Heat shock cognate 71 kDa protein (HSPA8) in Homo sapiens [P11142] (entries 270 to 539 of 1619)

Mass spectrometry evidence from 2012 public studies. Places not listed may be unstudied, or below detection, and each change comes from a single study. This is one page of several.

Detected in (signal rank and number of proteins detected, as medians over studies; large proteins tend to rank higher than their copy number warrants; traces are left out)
* T-REx-293 cells | rank 20 of 7100 (2 studies, 7 to 33)
* Caco-2 cells | rank 16 of 4500 (7 studies, 9 to 67)
* COR-L24 cells | rank 22 of 8500 (1 study)
* HFF-1 cells (Homo sapiens with Human betaherpesvirus 5) | rank 17 of 5100 (1 study)
* SKOV3-IP1 cells | rank 19 of 6300 (1 study)
* MDA-MB-468 cells | rank 18 of 5600 (5 studies, 12 to 28)
* Merkel cell carcinoma xenograft tumor (Homo sapiens with Mus musculus) | rank 25 of 11000 (1 study)
* RPTEC/TERT1 cells | rank 14 of 3300 (2 studies, 12 to 16)
* OPM-2 cells | rank 22 of 8100 (1 study)
* SCaBER cells | rank 18 of 5400 (1 study)
* OE19 cells | rank 14 of 3200 (1 study)
* NB1 cells | rank 22 of 8300 (2 studies, 19 to 26)
* HFFF-TERT fibroblasts | rank 20 of 6900 (2 studies, 17 to 24)
* HEK293T cells (Homo sapiens with Human immunodeficiency virus 1) | rank 7 of 800 (1 study)
* Huh-7 Lunet cells | rank 13 of 2700 (1 study)
* placenta barrier model | rank 21 of 7000 (1 study)
* BPH1 cells | rank 10 of 1600 (1 study)
* triple-negative breast cancer cells | rank 12 of 2300 (1 study)
* H9 embryonic stem cells | rank 17 of 4600 (1 study)
* CD4+ CAR-T cells | rank 18 of 5100 (1 study)
* 293T cells (Homo sapiens with Severe acute respiratory syndrome coronavirus 2) | rank 22 of 7600 (1 study)
* medulloblastoma tumor | rank 23 of 8300 (1 study)
* pancreatic cancer cell lines | rank 15 of 3500 (1 study)
* SUM159PT cells | rank 19 of 5600 (6 studies, 6 to 33)
* A431 cells | rank 20 of 6200 (4 studies, 14 to 34)
* hippocampus | rank 16 of 4100 (4 studies, 8 to 31)
* iPSC-derived dopaminergic neurons | rank 24 of 8800 (1 study)
* A1847 cells | rank 17 of 4400 (1 study)
* Panc 10.05 cells | rank 19 of 5500 (1 study)
* trophoblast stem cells | rank 17 of 4400 (1 study)
* iPSC-derived cardiomyocyte differentiation culture | rank 17 of 4400 (1 study)
* SCC13 cells | rank 17 of 4400 (1 study)
* HD-MB03 cells | rank 17 of 4300 (2 studies, 7 to 27)
* A549 cells (Homo sapiens with Severe acute respiratory syndrome coronavirus 2) | rank 16 of 4100 (4 studies, 9 to 35)
* iPS cells | rank 15 of 3400 (5 studies, 7 to 29)
* Huh7 cells | rank 21 of 6500 (14 studies, middle half 12 to 26)
* PNT1A cells | rank 19 of 5300 (1 study)
* JJN-3 cells | rank 24 of 8400 (1 study)
* giant cell tumor of bone cells | rank 22 of 7000 (1 study)
* MUTZ-3 cells | rank 17 of 4200 (1 study)
* HPNE cells | rank 14 of 2600 (2 studies, 7 to 20)
* N/TERT-1 keratinocytes | rank 22 of 6900 (1 study)
* H226 cells | rank 15 of 3100 (1 study)
* BT12 cells | rank 13 of 2400 (1 study)
* HFE cells | rank 11 of 1700 (1 study)
* activated CD4+ T cells | rank 16 of 3400 (1 study)
* pericytes (Homo sapiens with Human immunodeficiency virus 1 with Severe acute respiratory syndrome coronavirus 2) | rank 22 of 6500 (1 study)
* ChiPS4 cells | rank 17 of 3900 (1 study)
* luminal progenitor cells | rank 21 of 5800 (1 study)
* BT-474 cells | rank 21 of 5800 (4 studies, 7 to 31)
* OSU-CLL cells | rank 8 of 840 (1 study)
* urothelial cells (Homo sapiens with BK polyomavirus) | rank 24 of 7500 (1 study)
* cholangiocytes | rank 24 of 7500 (1 study)
* RD cells | rank 24 of 7700 (2 studies, 17 to 32)
* peripheral blood leukemia cells | rank 21 of 5600 (3 studies, 16 to 24)
* OKF6/TERT1 cells | rank 18 of 4100 (1 study)
* 22Rv1 cells | rank 20 of 5100 (9 studies, middle half 14 to 34)
* pluripotent stem cell-derived neurons | rank 18 of 4100 (1 study)
* 143B cells | rank 19 of 4500 (1 study)
* OVSAHO cells | rank 20 of 5000 (1 study)
* BeWo b30 cells | rank 18 of 4000 (1 study)
* SK-MEL-2 cells | rank 23 of 6600 (1 study)
* IMR-32 cells | rank 16 of 3200 (1 study)
* NB4 cells | rank 20 of 4900 (2 studies, 11 to 29)
* Patu-T cells | rank 15 of 2800 (1 study)
* colorectal cancer organoids | rank 20 of 4600 (4 studies, 17 to 29)
* SUIT-2.028 cells | rank 12 of 1700 (1 study)
* urothelial cells | rank 25 of 7500 (1 study)
* HPAF-II cells | rank 15 of 2700 (3 studies, 13 to 19)
* ML-2 cells | rank 22 of 5800 (1 study)
* iPSC-derived endothelial cells | rank 24 of 6700 (1 study)
* A375R cells | rank 22 of 5600 (1 study)
* CHME3 cells | rank 18 of 3800 (1 study)
* Ishikawa cells | rank 22 of 5400 (2 studies, 10 to 33)
* OMM2.5 cells | rank 17 of 3400 (1 study)
* meibomian gland carcinoma cells | rank 18 of 3800 (1 study)
* HEK293 Flp-In cells | rank 27 of 8400 (1 study)
* RD cells (Homo sapiens with Enterovirus A71) | rank 15 of 2600 (1 study)
* HT-29 cells | rank 25 of 7100 (6 studies, 5 to 270)
* iPSC-derived neural cells | rank 27 of 8300 (1 study)
* iPSC-derived neuronal cells | rank 26 of 7600 (1 study)
* iPSC-derived macrophages | rank 20 of 4500 (4 studies, 15 to 120)
* RERF-LC-KJ cells | rank 17 of 3300 (1 study)
* HCC1937 cells | rank 19 of 4100 (1 study)
* PANC-1 and stellate cell co-culture | rank 14 of 2200 (1 study)
* AsPC-1 cells | rank 19 of 4000 (3 studies, 16 to 25)
* PL45 cells | rank 15 of 2500 (1 study)
* cortical organoids | rank 21 of 4800 (5 studies, 7 to 36)
* BT-20 cells | rank 24 of 6000 (2 studies, 13 to 34)
* neuroblastoma cells | rank 12 of 1600 (3 studies, 3 to 26)
* Capan-2 cells | rank 15 of 2400 (3 studies, 8 to 16)
* N/TERT keratinocytes | rank 21 of 4700 (1 study)
* stem cell-derived islets | rank 21 of 4700 (1 study)
* SK-MEL-239 cells | rank 21 of 4700 (1 study)
* BLM cells | rank 27 of 7700 (1 study)
* urothelial tumoroids | rank 19 of 3800 (1 study)
* pericytes (Homo sapiens with Severe acute respiratory syndrome coronavirus 2) | rank 25 of 6500 (1 study)
* trophectoderm stem cells | rank 17 of 3000 (1 study)
* pericytes | rank 25 of 6500 (1 study)
* T cells | rank 19 of 3700 (7 studies, 3 to 42)
* colon organoids | rank 18 of 3300 (3 studies, 15 to 32)
* urothelial tumor cells | rank 19 of 3700 (1 study)
* HMEC-1 cells | rank 18 of 3300 (1 study)
* MRC-5 cells (Homo sapiens with Simian adenovirus Y25 with Severe acute respiratory syndrome coronavirus 2) | rank 24 of 5900 (1 study)
* bronchial epithelial cells | rank 19 of 3700 (3 studies, 9 to 27)
* OMM2.3 cells | rank 18 of 3300 (1 study)
* OVCAR-3 cells | rank 27 of 7300 (3 studies, 20 to 29)
* RPMI-8226 cells | rank 22 of 4900 (3 studies, 9 to 28)
* Burkitt lymphoma tumor | rank 22 of 4900 (1 study)
* SK-OV-3 cells | rank 18 of 3400 (6 studies, 4 to 29)
* Caki-2 cells | rank 14 of 2100 (2 studies, 12 to 17)
* NCI-H1975 cells | rank 24 of 5500 (2 studies, 16 to 31)
* A549-hACE2 cells (Homo sapiens with Severe acute respiratory syndrome coronavirus 2) | rank 26 of 6700 (1 study)
* mesenchymal stem cells | rank 22 of 4800 (4 studies, 17 to 100)
* embryo | rank 11 of 1200 (1 study)
* bone marrow plasma cells | rank 22 of 4900 (2 studies, 18 to 27)
* oocytes | rank 14 of 1900 (1 study)
* Hep3B2.1-7 cells | rank 26 of 6600 (1 study)
* SK-N-BE(2)-C cells | rank 22 of 4700 (1 study)
* imBMEP-A cells | rank 19 of 3500 (1 study)
* glioblastoma tumor | rank 18 of 3100 (1 study)
* transplanted colon organoids | rank 22 of 4700 (1 study)
* TT cells | rank 29 of 8100 (1 study)
* SW1990 cells | rank 27 of 7000 (1 study)
* CD8+ CAR-T cells | rank 26 of 6400 (1 study)
* dentate gyrus | rank 23 of 4900 (1 study)
* H1944 cells | rank 17 of 2700 (1 study)
* TIG-3 cells | rank 27 of 6700 (1 study)
* SNU-423 cells | rank 27 of 6600 (1 study)
* lymphoblastoid cells | rank 20 of 3600 (2 studies, 15 to 25)
* PC-3 cells | rank 24 of 5200 (11 studies, middle half 14 to 36)
* dental pulp stem cells | rank 22 of 4400 (1 study)
* renal proximal tubular epithelial cells (Homo sapiens with BK polyomavirus) | rank 29 of 7500 (1 study)
* MCF7 and T47D cells | rank 29 of 7400 (1 study)
* SU.86.86 cells | rank 30 of 7900 (1 study)
* DAOY cells | rank 26 of 5900 (2 studies, 8 to 44)
* cerebral cortex | rank 23 of 4600 (6 studies, 14 to 47)
* RCC4 cells | rank 27 of 6300 (1 study)
* H4 neuroglioma cells | rank 20 of 3500 (1 study)
* RPE1 cells | rank 18 of 3000 (6 studies, 7 to 40)
* pancreatic ductal adenocarcinoma xenograft (Homo sapiens with Mus musculus) | rank 18 of 2800 (1 study)
* glioblastoma stem cells | rank 18 of 2900 (2 studies, 15 to 22)
* tumor | rank 27 of 6200 (1 study)
* HSMM-C3 cells | rank 22 of 4100 (1 study)
* pancreatic ductal adenocarcinoma cells | rank 13 of 1400 (1 study)
* thymus | rank 19 of 3100 (1 study)
* HaCaT cells | rank 16 of 2300 (10 studies, middle half 8 to 28)
* KGN cells | rank 22 of 4100 (3 studies, 21 to 46)
* MOLM-13 cells | rank 24 of 4800 (4 studies, 13 to 47)
* renal proximal tubular epithelial cells | rank 30 of 7500 (1 study)
* prefrontal cortex | rank 14 of 1600 (3 studies, 9 to 34)
* ovarian carcinoma | rank 23 of 4400 (1 study)
* brain endothelial cells | rank 32 of 8500 (1 study)
* MDA-MB-231-LM2 cells | rank 26 of 5600 (1 study)
* granulosa cells | rank 22 of 4000 (4 studies, 16 to 53)
* Calu-3 cells (Homo sapiens with Severe acute respiratory syndrome coronavirus 2) | rank 30 of 7400 (4 studies, 15 to 43)
* pheochromocytoma cells | rank 21 of 3600 (1 study)
* podocytes | rank 18 of 2700 (2 studies, 16 to 20)
* enteroids | rank 28 of 6300 (1 study)
* bronchial epithelial cells (Homo sapiens with Severe acute respiratory syndrome-related coronavirus) | rank 26 of 5400 (1 study)
* NCI-H23 cells | rank 28 of 6100 (2 studies, 25 to 30)
* HCC38 cells | rank 11 of 960 (1 study)
* KM12SM cells | rank 29 of 6700 (1 study)
* bronchial epithelial cells (Homo sapiens with Severe acute respiratory syndrome coronavirus 2) | rank 26 of 5400 (1 study)
* SupT1 cells | rank 17 of 2300 (1 study)
* blastocyst | rank 27 of 5800 (1 study)
* fibroblasts | rank 27 of 5700 (6 studies, 14 to 40)
* HepG2 cells | rank 27 of 5700 (22 studies, middle half 15 to 38)
* HK-2 cells | rank 24 of 4600 (2 studies, 9 to 40)
* SF188 cells | rank 19 of 2800 (1 study)
* prostate cancer cells | rank 24 of 4500 (4 studies, 4 to 120)
* HGEK-16 gingival keratinocytes (Homo sapiens with Aggregatibacter aphrophilus with Aggregatibacter actinomycetemcomitans) | rank 21 of 3300 (1 study)
* colon goblet cells | rank 30 of 6800 (1 study)
* BxPC-3 cells | rank 20 of 2800 (4 studies, 11 to 23)
* A549-hACE2 cells | rank 30 of 6700 (1 study)
* osteosarcoma cells | rank 31 of 7100 (1 study)
* honeycomb cyst airway | rank 22 of 3500 (1 study)
* induced regulatory T cells | rank 22 of 3500 (1 study)
* dermal microvascular endothelial cells | rank 30 of 6700 (2 studies, 15 to 46)
* mature monocyte-derived dendritic cells | rank 23 of 3800 (1 study)
* CD34+ bone marrow cells | rank 24 of 4100 (1 study)
* iPSC-derived astrocytes | rank 31 of 6800 (4 studies, 6 to 35)
* dermal fibroblasts | rank 28 of 5300 (10 studies, middle half 25 to 56)
* A-498 cells | rank 28 of 5300 (2 studies, 12 to 43)
* MCF10A cells | rank 22 of 3400 (11 studies, middle half 12 to 30)
* HepAD38 cells | rank 25 of 4400 (1 study)
* Huh7 cells (Homo sapiens with Poliovirus) | rank 16 of 1800 (1 study)
* iPSC-derived cortical neurons | rank 28 of 5500 (2 studies)
* iPSC-derived midbrain progenitor cells | rank 31 of 6700 (1 study)
* A549 cells (Homo sapiens with Influenza A virus) | rank 32 of 7100 (4 studies, 17 to 65)
* HGEK-16 gingival keratinocytes (Homo sapiens with Aggregatibacter aphrophilus) | rank 22 of 3300 (1 study)
* leukemic stem/progenitor cells | rank 34 of 7800 (1 study)
* MRC-5 cells | rank 23 of 3500 (3 studies, 10 to 27)
* HCC827 cells | rank 26 of 4500 (2 studies, 20 to 32)
* air-liquid interface bronchial epithelial cultures (Homo sapiens with Rhinovirus C) | rank 17 of 1900 (1 study)
* small airway | rank 20 of 2600 (1 study)
* NT2 cells | rank 30 of 6100 (2 studies, 11 to 50)
* patient-derived glioblastoma cells | rank 25 of 4100 (1 study)
* MDA-MB-415 cells | rank 25 of 4000 (1 study)
* ReN-derived astrocytes | rank 19 of 2300 (1 study)
* LN-229 cells | rank 18 of 2000 (2 studies, 8 to 27)
* RC-K8 cells | rank 35 of 7800 (1 study)
* SW480 and SW620 cells | rank 24 of 3700 (1 study)
* iPSC-derived cardiomyocytes | rank 27 of 4600 (8 studies, middle half 22 to 38)
* A549-ACE2 cells | rank 30 of 5700 (3 studies, 6 to 58)
* Huh1 cells | rank 30 of 5900 (2 studies, 24 to 37)
* hepatic stellate cells | rank 32 of 6400 (1 study)
* HFF-1 cells (Homo sapiens with Monkeypox virus) | rank 22 of 3000 (1 study)
* AGS cells | rank 29 of 5300 (3 studies, 25 to 34)
* pancreatic stellate cells | rank 20 of 2600 (2 studies, 6 to 35)
* NCI-H2030 cells | rank 30 of 5600 (2 studies, 29 to 31)
* monocyte-derived mature dendritic cells (Homo sapiens with Human alphaherpesvirus 1) | rank 25 of 3900 (1 study)
* monocyte-derived mature dendritic cells | rank 25 of 3900 (1 study)
* lung endothelial cells | rank 37 of 8500 (1 study)
* kidney endothelial cells | rank 37 of 8500 (1 study)
* skeletal muscle myotubes | rank 24 of 3400 (2 studies, 17 to 30)
* aortic endothelial cells | rank 32 of 6100 (2 studies, 22 to 41)
* retinal pigment epithelium | rank 34 of 7100 (1 study)
* mature monocyte-derived dendritic cells (Homo sapiens with human herpesvirus 2) | rank 25 of 3800 (1 study)
* liver metastasis | rank 34 of 7000 (1 study)
* umbilical cord blood | rank 19 of 2200 (1 study)
* mature monocyte-derived dendritic cells (Homo sapiens with human herpesvirus 1) | rank 25 of 3800 (1 study)
* ovarian tumor | rank 35 of 7300 (3 studies, 30 to 49)
* NCI-H660 cells | rank 40 of 9500 (1 study)
* Calu-3 cells | rank 36 of 7400 (2 studies, 21 to 50)
* HFF-1 cells | rank 28 of 4700 (4 studies, 21 to 38)
* LPS141 cells | rank 34 of 6600 (1 study)
* monocyte-derived mature dendritic cells (Homo sapiens with Human alphaherpesvirus 2) | rank 26 of 3900 (1 study)
* lentoid bodies | rank 39 of 8700 (1 study)
* WI-38 cells | rank 21 of 2500 (1 study)
* MM.1S cells | rank 32 of 5600 (8 studies, middle half 16 to 54)
* H460 cells | rank 29 of 4800 (2 studies, 25 to 33)
* NCI-H292 cells | rank 19 of 2000 (1 study)
* spleen | rank 24 of 3200 (1 study)
* macrophages | rank 26 of 3600 (2 studies, 10 to 41)
* A549 cells (Homo sapiens with Influenza B virus) | rank 31 of 5300 (1 study)
* astrocytes | rank 27 of 4000 (3 studies, 9 to 65)
* mobilized peripheral blood CD34+ cells | rank 39 of 8300 (1 study)
* peripheral blood mononuclear cells | rank 33 of 5900 (5 studies, 20 to 72)
* peripheral blood AML blasts | rank 32 of 5500 (1 study)
* induced hepatocytes | rank 33 of 5900 (1 study)
* upper respiratory tract swabs (Homo sapiens with Severe acute respiratory syndrome coronavirus 2) | rank 15 of 1200 (1 study)
* regulatory T cells | rank 24 of 3100 (1 study)
* HGEK-16 gingival keratinocytes | rank 24 of 3100 (1 study)
* ABC-1 cells | rank 25 of 3300 (1 study)
* HGEK-16 gingival keratinocytes (Homo sapiens with Aggregatibacter actinomycetemcomitans) | rank 25 of 3300 (1 study)
* brown adipocytes | rank 24 of 3100 (1 study)
* A549-ACE2 cells (Homo sapiens with Severe acute respiratory syndrome-related coronavirus) | rank 33 of 5700 (1 study)
* A549-ACE2 cells (Homo sapiens with Severe acute respiratory syndrome coronavirus 2) | rank 33 of 5700 (3 studies, 5 to 55)
* LNCaP-abl cells | rank 19 of 1900 (1 study)
* choroid plexus organoids | rank 35 of 6300 (1 study)
* iPSC-derived cardioids | rank 30 of 4600 (1 study)
* pancreatic tumor epithelium | rank 25 of 3200 (1 study)
* RH36 cells | rank 29 of 4300 (1 study)
* midbrain organoids | rank 30 of 4400 (2 studies, 12 to 47)
* frontal cortex | rank 26 of 3500 (6 studies, 14 to 31)
* hepatic progenitor cells | rank 26 of 3400 (1 study)
* CD3+ T cells | rank 25 of 3100 (1 study)
* adipose-derived stem cells | rank 25 of 3100 (1 study)
* bone marrow leukemic blasts | rank 21 of 2200 (1 study)
* cardiac microtissue | rank 26 of 3300 (1 study)
* HEK293T cells (Homo sapiens with Human immunodeficiency virus 2) | rank 13 of 820 (1 study)
* telencephalic organoids | rank 35 of 5900 (1 study)
* H1975 cells | rank 25 of 3000 (1 study)
* MEG-01 cells | rank 39 of 7300 (2 studies, 4 to 74)
* OV231 cells | rank 39 of 7200 (1 study)
* oral squamous cell carcinoma tissue | rank 19 of 1700 (1 study)
* keratinocytes | rank 30 of 4100 (6 studies, 14 to 46)
* KYSE-270 cells | rank 42 of 8300 (1 study)
* skin fibroblasts | rank 29 of 3900 (10 studies, middle half 25 to 41)